Title: Streptomyces coelicolor rsbV (Anti-sigma-B factor antagonist) [Q9WVX8]

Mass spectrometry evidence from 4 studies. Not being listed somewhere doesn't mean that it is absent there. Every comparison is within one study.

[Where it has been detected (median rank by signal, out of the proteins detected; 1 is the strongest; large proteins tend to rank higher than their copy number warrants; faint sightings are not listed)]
* cultured cells [#160 of 1900 (4 studies, 17 to 300)]

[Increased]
* 65 h vs 33 h after inoculation (after vs before phosphate depletion), in mycelium of Streptomyces coelicolor M1152 from batch fermentations: 2.2x (n=3)

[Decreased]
* strain 2H1I vs wild type, in Streptomyces coelicolor colonies grown on SFM agar: 1.8x (n=3)
* strain 9H1A vs wild type, in Streptomyces coelicolor colonies grown on SFM agar: 2.8x (n=3)